Title: Phosphosite changes in mouse E14TG2a embryonic stem cells six hours into epiblast-like cell induction

Mouse E14TG2a embryonic stem cells in naive conditions were induced toward epiblast-like cells, which resemble the post-implantation epiblast. Phosphopeptides were enriched from whole-cell lysates taken six hours after the switch and compared with uninduced cells. The switch to induction conditions also delivers fresh growth factors.

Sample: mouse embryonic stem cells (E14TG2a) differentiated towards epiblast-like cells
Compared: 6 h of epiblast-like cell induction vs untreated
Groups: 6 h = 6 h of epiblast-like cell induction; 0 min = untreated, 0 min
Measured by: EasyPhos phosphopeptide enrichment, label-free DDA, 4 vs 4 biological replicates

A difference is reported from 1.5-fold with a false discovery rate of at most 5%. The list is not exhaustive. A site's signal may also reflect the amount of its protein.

Of 12507 phosphorylation sites compared, 148 were higher and 38 lower in “6 h” than in “0 min”.

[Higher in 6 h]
Symbol	Site	Protein id	Fold change	Consistent replicates
Rps6	S235	P62754	520×	4/4
Rps6	S236	P62754	42×	4/4
Rps6	S240	P62754	42×	4/4
Eif4ebp2	S65	P70445	18×	4/4
Eif4ebp2	T70	P70445	17×	4/4
Nab2	S171	Q61127	16×	4/4
Clasp2	S461	Q8BRT1	16×	4/4
Atxn2l	S683	Q7TQH0	12×	4/4
Map1b	S1781	P14873	11×	4/4
Nifk	S253	Q91VE6	11×	4/4
Eif4ebp1	S2	Q60876	10×	3/3
Styxl2	S429	Q148W8	9.8×	4/4
Nab2	S162	Q61127	9.6×	4/4
Lmnb1	S17	P14733	9.4×	4/4
Abcc4	T642	E9Q236	9×	4/4
Grb10	S96	Q60760	8.7×	4/4
Rragc	S21	Q99K70	8.6×	4/4
Grb10	S78	Q60760	8.1×	4/4
Fzr1	T32	Q9R1K5	8.1×	4/4
Nab2	S159	Q61127	7.8×	4/4
Clasp2	S465	Q8BRT1	7.8×	4/4
Peg10	S30	Q7TN75	7.7×	4/4
Nefm	S502	P08553	7.5×	4/4
Nab2	S6	Q61127	7.3×	4/4
Chd4	S1524	Q6PDQ2	7.2×	4/4
Rragc	S2	Q99K70	6.9×	4/4
Tfe3	S557	Q64092	6.7×	4/4
Slc20a1	S269	Q61609	6.4×	4/4
Vcpip1	S756	Q8CDG3	6.3×	4/4
Ehbp1	S442	Q69ZW3	6.3×	4/4
Lire1	S19	P11260	6.2×	4/4
Ranbp10	S361	Q6VN19	6.1×	4/4
Tfe3	S553	Q64092	6×	4/4
Ppfibp1	S957	Q8C8U0	5.9×	4/4
Foxk2	S385	Q3UCQ1	5.6×	3/3
Lrch4	S21	Q921G6	5.6×	4/4
Vps50	S494	Q8CI71	5.6×	4/4
Aak1	S668	Q3UHJ0	5.6×	4/4
Tmem245	S323	B1AZA5	5.6×	4/4
Map4k4	S836	P97820	5.5×	4/4
Nefm	S610	P08553	5.3×	4/4
Ei24	S326	Q61070	5.2×	4/4
Gemin5	S1410	Q8BX17	5.2×	4/4
Macf1	S2077	E9PVY8	5.2×	4/4
Mybbp1a	S1187	Q7TPV4	5.1×	4/4
Ei24	S330	Q61070	4.8×	4/4
Dmtn	S22	Q9WV69	4.8×	4/4
Nifk	T261	Q91VE6	4.7×	4/4
Mtus1	S1204	Q5HZI1	4.6×	4/4
Nifk	T257	Q91VE6	4.6×	4/4
Ajuba	S129	Q91XC0	4.6×	4/4
Ppp1r18	S234	Q8BQ30	4.5×	4/4
Map1b	T1784	P14873	4.5×	4/4
Ccdc6	S233	D3YZP9	4.4×	4/4
Ccdc6	S237	D3YZP9	4.3×	4/4
Ubr4	S2719	A2AN08	4.3×	4/4
Llgl1	S982	Q80Y17	4.2×	4/4
Arhgef11	T669	E9Q0A3	4.2×	4/4
Ndel1	S194 and/or S198	Q9ERR1	4×	4/4
Afdn	S1211	Q9QZQ1	4×	4/4
Vcpip1	S996	Q8CDG3	4×	4/4
Hmga1	S9	P17095	4×	4/4
Larp1	S743	Q6ZQ58	3.9×	4/4
Rilpl1	S349	Q9JJC6	3.9×	4/4
Eif4ebp1	T36	Q60876	3.8×	4/4
Mki67	S1366	E9PVX6	3.8×	4/4
Dync1li1	S510	Q8R1Q8	3.8×	4/4
Lmtk2	S611	Q3TYD6	3.7×	4/4
Eif4ebp1	T69	Q60876	3.7×	4/4
Map1b	S1793	P14873	3.6×	4/4
Lmtk2	S615	Q3TYD6	3.6×	4/4
Mtor	S2478	Q9JLN9	3.6×	4/4
Larp1	S751	Q6ZQ58	3.5×	4/4
Pom121	S352	Q8K3Z9	3.5×	4/4
Prr14	S140	Q7TPN9	3.5×	4/4
Herpud2	S90	Q9JJC9	3.5×	4/4
Afdn	S1201	Q9QZQ1	3.4×	4/4
Tra2a	T24	Q6PFR5	3.3×	3/3
Dnajc6	S595	Q80TZ3	3.2×	4/4
Ajuba	S239	Q91XC0	3.2×	4/4
Srrm2	S1535	Q8BTI8	3.2×	4/4
Lrch4	S25	Q921G6	3.1×	4/4
Ddx20	S569	Q9JJY4	3×	4/4
Ncapd3	S1460 and/or S1466	Q6ZQK0	3×	3/3
Pnn	S700	O35691	3×	4/4
Ehbp1	S446	Q69ZW3	3×	4/4
Vcpip1	S997	Q8CDG3	2.9×	4/4
Phldb1	S520	Q6PDH0	2.8×	4/4
Phldb1	S522	Q6PDH0	2.8×	4/4
Zc3hc1	S68	Q80YV2	2.7×	4/4
Pdcd11	S1468	Q6NS46	2.6×	4/4
Plec	S1443	Q9QXS1	2.6×	4/4
Atg2b	S240	Q80XK6	2.6×	4/4
Atxn2	S832	O70305	2.4×	4/4
Slc20a1	S273	Q61609	2.4×	4/4

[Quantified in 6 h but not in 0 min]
Gene name	Residue	Accession	Replicates detected
Rps6	S247	P62754	4/4
Rps6	S244	P62754	4/4
Maf1	S75	Q9D0U6	4/4
Ptpn23	S1179	Q6PB44	4/4
Styxl2	S432	Q148W8	4/4
Ranbp2	S2294	Q9ERU9	4/4
Ppfibp1	S500	Q8C8U0	4/4
Pbrm1	S13	Q8BSQ9	4/4
Snx2	S94	Q9CWK8	4/4
Ahdc1	S593	Q6PAL7	4/4
Klhdc7a	S350	A2APT9	4/4
Rps6kb1	S394	Q8BSK8	4/4
Plekhh1	S564	Q80TI1	4/4
Plekhh1	S567	Q80TI1	4/4
Map3k7	S428	Q62073	4/4
Atrx	S1975	Q61687	4/4
Ezh2	S412	Q61188	4/4
Rif1	S1412	Q6PR54	4/4
Cdca2	T49	Q14B71	4/4
Cdca2	T70	Q14B71	4/4
Pxn	S261	Q8VI36	4/4
Spry4	S126	Q9WTP2	4/4
Rps6kb1	T412	Q8BSK8	4/4
Rps6kb1	T387	Q8BSK8	4/4
Nab1	S405	Q61122	4/4
Rnf138	S137	Q9CQE0	4/4
Hnrnpa3	S14	Q8BG05	4/4
Wnk3	S596	Q80XP9	4/4
Mdm2	S163	P23804	4/4
Reps1	S162	O54916	4/4
Prune1	T411	Q8BIW1	4/4
Gripap1	S657	Q8VD04	4/4
Prune1	S415	Q8BIW1	4/4
Nup98	S608	Q6PFD9	4/4
Ubr4	S208	A2AN08	4/4
Ubr4	S212	A2AN08	4/4
Cavin3	S165 and/or S166	Q91VJ2	4/4
Gripap1	S653	Q8VD04	4/4
Fkbp4	S452	P30416	4/4
H1f10	S130	Q80ZM5	4/4
Slx4	S54	Q6P1D7	4/4
Adrm1	S213	Q9JKV1	4/4
Hsp90ab1	S718	P11499	4/4
Sptbn1	S2315	Q62261	4/4
C2cd5	S293	Q7TPS5	4/4
Dnttip2	S352	Q8R2M2	4/4
Zfp57	S181	Q8C6P8	4/4
Ranbp2	S2291	Q9ERU9	4/4
Rps6kb1	T390	Q8BSK8	4/4
Enah	S351	Q03173	4/4
Cdca2	S950	Q14B71	4/4
Sptbn1	S2318	Q62261	4/4
Mtcl3	S779	Q6NZL0	4/4

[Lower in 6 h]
Gene	Site	Protein id	Fold change	Consistent replicates
Srrm2	T1074	Q8BTI8	44×	3/3
Ankhd1	S105	E9PUR0	30×	4/4
Srrm2	S1630	Q8BTI8	15×	3/3
Stard3nl	S218	Q9DCI3	13×	2/2
Nhsl3	S959	A2A7S8	11×	4/4
Apc	S1855	Q61315	11×	2/2
Prkd1	S203 and/or S206	Q62101	11×	2/2
Ndrg2	S328	Q9QYG0	10×	4/4
Ankrd11	S1808	E9Q4F7	10×	3/3
Gigyf2	S651	Q6Y7W8	9.7×	2/2
Ubxn7	S258	Q6P5G6	9.2×	3/3
Llgl1	S992	Q80Y17	9.2×	4/4
Eps15l1	S241	Q60902	7.9×	3/3
Mtss1	S320	Q8R1S4	7.9×	3/3
Sos1	S1120	Q62245	6×	4/4
Bclaf1	S196	Q8K019	5.9×	4/4
Edc4	S486	Q3UJB9	5.8×	4/4
Reps1	S482	O54916	5.8×	4/4
Map7d1	S368	A2AJI0	5.6×	3/3
Ccdc88c	S1575	Q6VGS5	5.3×	3/3
Asf1a	S165	Q9CQE6	5.1×	3/3
Gjb3	S257	P28231	5×	2/2
Sos1	S1123	Q62245	5×	4/4
Plekhg1	S670	F6S200	4.6×	3/3
Llgl1	S989	Q80Y17	4.6×	4/4
Map7d1	S370	A2AJI0	4.5×	3/3
Gkap1	S25	Q9JMB0	4×	4/4
Dennd2b	S619	Q924W7	4×	3/3
Afap1	S669	Q80YS6	3.9×	4/4
Myo9b	S1327	Q9QY06	3.9×	4/4
Gkap1	S23	Q9JMB0	3.9×	4/4
Kat7	S137	Q5SVQ0	3.7×	4/4
Kat7	S138	Q5SVQ0	3.7×	4/4
Mtmr12	S564	Q80TA6	3.5×	4/4
Klf2	S247	Q60843	3.4×	4/4
Ube2o	S833	Q6ZPJ3	3.2×	4/4
Eef2k	S473	O08796	3.1×	4/4
Flna	S1084	Q8BTM8	2.9×	4/4

Many of the gains fall on mTORC1 pathway targets. These include ribosomal protein S6, 4E-BP1 and 4E-BP2, S6 kinase 1 (S394), RagC, TFE3, MAF1, LARP1 and GRB10. This points to strong activation of growth-factor and nutrient signalling through mTORC1.